**PTK2, Serine/threonine-protein kinase PTK2/STK2 in Saccharomyces cerevisiae**

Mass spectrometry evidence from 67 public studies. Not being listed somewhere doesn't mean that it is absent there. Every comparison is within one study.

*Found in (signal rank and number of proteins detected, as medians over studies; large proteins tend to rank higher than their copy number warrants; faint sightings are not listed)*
• colonies	no. 1100 of 2500 (1 study)
• cultured cells	no. 1500 of 3400 (59 studies, middle half 1100 to 1900)

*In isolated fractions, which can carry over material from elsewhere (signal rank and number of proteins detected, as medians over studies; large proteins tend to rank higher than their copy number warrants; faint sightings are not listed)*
• cultured cells, crude membranes	no. 280 of 3500 (1 study)
• cultured cells, carbonate-washed membranes	no. 700 of 2900 (1 study)

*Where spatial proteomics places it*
• cytosol	yeast cells

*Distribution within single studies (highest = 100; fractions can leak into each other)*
• fractions of cultured cells: crude membranes 100, whole 54, carbonate-washed membranes 48, ER membranes, Rtn1 immunoisolation 40
• fractions of cultured cells: 30 kDa filter retentate 100, 50 kDa filter retentate 59, 100 kDa filter retentate 25

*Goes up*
• tunicamycin (4 h) vs untreated — wild-type Saccharomyces cerevisiae cells grown in SCD medium — 2.1× (n=4)
• nitrogen limitation (C/N 30) vs carbon limitation — Saccharomyces cerevisiae chemostat cultures at dilution rate 0.2 per hour — 1.4× (n=2)
• nitrogen limitation (C/N 50) vs carbon limitation — Saccharomyces cerevisiae chemostat cultures at dilution rate 0.2 per hour — 1.5× (n=2)
• 8 mM DTT (2 h) vs untreated — whole-cell homogenate of Saccharomyces cerevisiae (strain SSY122) cells grown in SCD medium — 9.8× (n=3)
• 2 ug/ml tunicamycin (3 h) vs untreated — whole-cell homogenate of Saccharomyces cerevisiae (strain SSY122) cells grown in SCD medium — 10× (n=3)
• ethanol vs glucose as carbon source, wild type — Saccharomyces cerevisiae cells — 1.6× (n=4)

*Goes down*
• Hsf1 depletion with Msn2/Msn4 deletion vs control strain, at 42 °C for 30 min — Saccharomyces cerevisiae anchor-away strain cells — 1.8× (n=3)
• oleate vs glucose as carbon source — whole cells of Saccharomyces cerevisiae strain BY4741 — 2.1× (n=4)

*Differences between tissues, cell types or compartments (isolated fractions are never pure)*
• pellet vs supernatant fraction, unstressed — high-speed sedimentation fractions of cross-linked lysate of Saccharomyces cerevisiae cells expressing Myc-tagged Tpk3 — 3.4× higher (n=3)

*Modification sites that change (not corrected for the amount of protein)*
• S104 phosphorylation (P47116): nitrogen starvation vs exponential growth, wild type — Saccharomyces cerevisiae wild-type cells grown in synthetic dextrose complete medium — 7.5× lower (n=6)
• S104 phosphorylation (P47116): starvation vs exponential growth — Saccharomyces cerevisiae BY4741 cells — 23× higher (n=2)
• S13 phosphorylation (P47116): rim15 deletion vs wild type, both treated with rapamycin for 1 h — Saccharomyces cerevisiae cells grown in synthetic dextrose complete medium — 3.4× lower (n=3)
• S13 phosphorylation (P47116): rapamycin for 1 h vs untreated, in npr1 deletion cells — Saccharomyces cerevisiae cells grown in synthetic dextrose complete medium — 2.1× higher (n=3)
• S13 phosphorylation (P47116): 8 days of starvation vs exponential growth, both untreated — Saccharomyces cerevisiae cells grown in SD medium — 4.8× higher (n=3)
• S13 phosphorylation (P47116): nitrogen starvation vs exponential growth, wild type — Saccharomyces cerevisiae wild-type cells grown in synthetic dextrose complete medium — 1.7× lower (n=6)
• S15 phosphorylation (P47116): 8 days of starvation vs exponential growth, both untreated — Saccharomyces cerevisiae cells grown in SD medium — quantified only in day 8 untreated (n=3)
• S15 phosphorylation (P47116): nitrogen starvation vs exponential growth, wild type — Saccharomyces cerevisiae wild-type cells grown in synthetic dextrose complete medium — 6.7× lower (n=6)
• S57 phosphorylation (P47116): rapamycin for 1 h vs untreated, in npr1 deletion cells — Saccharomyces cerevisiae cells grown in synthetic dextrose complete medium — 2.1× higher (n=3)
• S57 phosphorylation (P47116): 8 days of starvation vs exponential growth, both untreated — Saccharomyces cerevisiae cells grown in SD medium — 3.4× higher (n=3)
• S57 phosphorylation (P47116): nitrogen starvation vs exponential growth, wild type — Saccharomyces cerevisiae wild-type cells grown in synthetic dextrose complete medium — 3.2× higher (n=6)
• S587 phosphorylation (P47116): rapamycin for 1 h vs untreated, in npr1 deletion cells — Saccharomyces cerevisiae cells grown in synthetic dextrose complete medium — 2.1× higher (n=3)
• S587 phosphorylation (P47116): starvation vs exponential growth — Saccharomyces cerevisiae BY4741 cells — 3× higher (n=2)
• S59 phosphorylation (P47116): 8 days of starvation vs exponential growth, both untreated — Saccharomyces cerevisiae cells grown in SD medium — 2.6× higher (n=3)
• S623 phosphorylation (P47116): rapamycin for 1 h vs untreated, in npr1 deletion cells — Saccharomyces cerevisiae cells grown in synthetic dextrose complete medium — 1.9× higher (n=3)
• S623 phosphorylation (P47116): 8 days of starvation vs exponential growth, both untreated — Saccharomyces cerevisiae cells grown in SD medium — 2.9× higher (n=3)
• S623 phosphorylation (P47116): starvation vs exponential growth — Saccharomyces cerevisiae BY4741 cells — 1.7× higher (n=2)
• S630 phosphorylation (P47116): rapamycin for 1 h vs untreated, in npr1 deletion cells — Saccharomyces cerevisiae cells grown in synthetic dextrose complete medium — 1.7× higher (n=3)
• S630 phosphorylation (P47116): nitrogen starvation vs exponential growth, wild type — Saccharomyces cerevisiae wild-type cells grown in synthetic dextrose complete medium — 2.1× lower (n=6)
• S632 phosphorylation (P47116): rapamycin for 1 h vs untreated, in npr1 deletion cells — Saccharomyces cerevisiae cells grown in synthetic dextrose complete medium — 2.7× higher (n=3)
• S632 phosphorylation (P47116): nitrogen starvation vs exponential growth, wild type — Saccharomyces cerevisiae wild-type cells grown in synthetic dextrose complete medium — 2.5× higher (n=6)
• S65 phosphorylation (P47116): rapamycin for 1 h vs untreated, in npr1 deletion cells — Saccharomyces cerevisiae cells grown in synthetic dextrose complete medium — 1.8× higher (n=3)
• S65 phosphorylation (P47116): PKA inhibitor vs untreated, in exponential growth — Saccharomyces cerevisiae cells grown in SD medium — 3.2× higher (n=3)
• S65 phosphorylation (P47116): 8 days of starvation vs exponential growth, both untreated — Saccharomyces cerevisiae cells grown in SD medium — 12× higher (n=3)
• S65 phosphorylation (P47116): starvation vs exponential growth — Saccharomyces cerevisiae BY4741 cells — 2.8× higher (n=2)
• S69 phosphorylation (P47116): PKA inhibitor vs untreated, in exponential growth — Saccharomyces cerevisiae cells grown in SD medium — 2.6× higher (n=3)
• S69 phosphorylation (P47116): 8 days of starvation vs exponential growth, both untreated — Saccharomyces cerevisiae cells grown in SD medium — 3.7× higher (n=3)
• S711 phosphorylation (P47116): starvation vs exponential growth — Saccharomyces cerevisiae BY4741 cells — 1.6× lower (n=2)
• S722 phosphorylation (P47116): nitrogen starvation vs exponential growth, wild type — Saccharomyces cerevisiae wild-type cells grown in synthetic dextrose complete medium — 2.1× lower (n=6)
• S726 phosphorylation (P47116): rapamycin for 1 h vs untreated, in npr1 deletion cells — Saccharomyces cerevisiae cells grown in synthetic dextrose complete medium — 1.8× higher (n=3)
• S752 phosphorylation (P47116): 8 days of starvation vs exponential growth, both untreated — Saccharomyces cerevisiae cells grown in SD medium — 4.7× lower (n=3)
• S752 phosphorylation (P47116): heat shock vs exponential growth, both untreated — Saccharomyces cerevisiae cells grown in SD medium — 1.9× lower (n=3)
• S752 phosphorylation (P47116): starvation vs exponential growth — Saccharomyces cerevisiae BY4741 cells — 5.4× lower (n=2)
• S755 phosphorylation (P47116): heat shock vs exponential growth, both untreated — Saccharomyces cerevisiae cells grown in SD medium — 1.9× lower (n=3)
• S755 phosphorylation (P47116): starvation vs exponential growth — Saccharomyces cerevisiae BY4741 cells — 4.6× lower (n=2)
• S774 phosphorylation (P47116): rapamycin for 1 h vs untreated, in npr1 deletion cells — Saccharomyces cerevisiae cells grown in synthetic dextrose complete medium — 1.9× higher (n=3)
• S774 phosphorylation (P47116): nitrogen starvation vs exponential growth, wild type — Saccharomyces cerevisiae wild-type cells grown in synthetic dextrose complete medium — 1.8× higher (n=6)
• S775 phosphorylation (P47116): 8 days of starvation vs exponential growth, both untreated — Saccharomyces cerevisiae cells grown in SD medium — 27× higher (n=3)
• S775 phosphorylation (P47116): nitrogen starvation vs exponential growth, wild type — Saccharomyces cerevisiae wild-type cells grown in synthetic dextrose complete medium — 2.8× lower (n=6)
• S775 phosphorylation (P47116): starvation vs exponential growth — Saccharomyces cerevisiae BY4741 cells — 25× higher (n=2)
• S778 phosphorylation (P47116): 8 days of starvation vs exponential growth, both untreated — Saccharomyces cerevisiae cells grown in SD medium — 10× higher (n=3)
• S778 phosphorylation (P47116): starvation vs exponential growth — Saccharomyces cerevisiae BY4741 cells — 12× higher (n=2)
• S781 phosphorylation (P47116): starvation vs exponential growth — Saccharomyces cerevisiae BY4741 cells — 2.1× higher (n=2)
• S784 phosphorylation (P47116): starvation vs exponential growth — Saccharomyces cerevisiae BY4741 cells — 8.1× lower (n=2)
• S91 phosphorylation (P47116): rapamycin for 1 h vs untreated, in npr1 deletion cells — Saccharomyces cerevisiae cells grown in synthetic dextrose complete medium — 2× higher (n=3)
• T160 phosphorylation (P47116): starvation vs exponential growth — Saccharomyces cerevisiae BY4741 cells — 8.3× higher (n=2)
• T56 phosphorylation (P47116): 8 days of starvation vs exponential growth, both untreated — Saccharomyces cerevisiae cells grown in SD medium — 9.7× higher (n=3)
• T56 phosphorylation (P47116): heat shock vs exponential growth, both untreated — Saccharomyces cerevisiae cells grown in SD medium — 2.6× higher (n=3)
• T56 phosphorylation (P47116): starvation vs exponential growth — Saccharomyces cerevisiae BY4741 cells — 4.5× higher (n=2)
• T588 phosphorylation (P47116): starvation vs exponential growth — Saccharomyces cerevisiae BY4741 cells — 1.8× higher (n=2)
• T647 phosphorylation (P47116): starvation vs exponential growth — Saccharomyces cerevisiae BY4741 cells — 2.8× higher (n=2)
• T700 phosphorylation (P47116): rapamycin for 1 h vs untreated, in npr1 deletion cells — Saccharomyces cerevisiae cells grown in synthetic dextrose complete medium — 2.1× higher (n=3)
• T700 phosphorylation (P47116): starvation vs exponential growth — Saccharomyces cerevisiae BY4741 cells — 2.8× higher (n=2)
• T727 phosphorylation (P47116): 8 days of starvation vs exponential growth, both untreated — Saccharomyces cerevisiae cells grown in SD medium — quantified only in day 8 untreated (n=3)
• T745 phosphorylation (P47116): rapamycin for 1 h vs untreated, in npr1 deletion cells — Saccharomyces cerevisiae cells grown in synthetic dextrose complete medium — 2.1× higher (n=3)